Redoxin domain protein (ZMO1254), Zymomonas mobilis

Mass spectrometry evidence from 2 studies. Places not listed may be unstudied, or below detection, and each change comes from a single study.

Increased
  sucrose-adapted growth vs glucose growth [cell pellets of Zymomonas mobilis ZM4 expressing Caulobacter crescentus glycosyl hydrolase GH3]: 1.5x (n=3)
  0.3 M ethanol vs untreated minimal medium [Zymomonas mobilis ZM4 cultures grown anaerobically]: 1.8x (n=3)
  0.6 M ethanol vs untreated minimal medium [Zymomonas mobilis ZM4 cultures grown anaerobically]: 1.7x (n=3)

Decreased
  sucrose-adapted growth vs glucose growth [extracellular fraction (culture supernatant) of Zymomonas mobilis ZM4 expressing Caulobacter crescentus glycosyl hydrolase GH3]: 2.1x (n=3)